**SPOCK3 (SPARC (osteonectin), cwcv and kazal like domains proteoglycan 3) in Sus scrofa**

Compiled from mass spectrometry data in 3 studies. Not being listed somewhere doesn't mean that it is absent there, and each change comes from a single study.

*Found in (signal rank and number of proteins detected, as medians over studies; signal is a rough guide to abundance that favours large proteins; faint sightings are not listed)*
- pituitary gland	#1000 of 6400 (1 study)
- cerebrospinal fluid	#410 of 740 (1 study)
- granulosa cells	#1900 of 4300 (1 study)